Title: Schizosaccharomyces pombe Small ribosomal subunit protein RACK1 (cpc2)

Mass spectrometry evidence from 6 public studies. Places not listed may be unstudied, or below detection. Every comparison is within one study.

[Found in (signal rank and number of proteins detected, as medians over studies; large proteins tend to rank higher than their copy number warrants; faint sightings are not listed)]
cultured cells [rank 52 of 1800 (4 studies, 21 to 180)]

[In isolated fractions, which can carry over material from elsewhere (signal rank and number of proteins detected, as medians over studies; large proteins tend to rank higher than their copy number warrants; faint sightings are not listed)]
cultured cells, culture medium [rank 260 of 2800 (1 study)]

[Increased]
phosphate starvation for 12 h vs phosphate-replete medium [culture medium of Schizosaccharomyces pombe cells grown in defined synthetic medium for 12 h]: 2.6-fold (n=3)

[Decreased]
phosphate-free medium for 4 h vs before starvation [Schizosaccharomyces pombe whole-cell lysates]: 1.3-fold
phosphate-free medium for 8 h vs before starvation [Schizosaccharomyces pombe whole-cell lysates]: 1.8-fold
phosphate-free medium for 12 h vs before starvation [Schizosaccharomyces pombe whole-cell lysates]: 1.9-fold
phosphate-free medium for 24 h vs before starvation [Schizosaccharomyces pombe whole-cell lysates]: 2.3-fold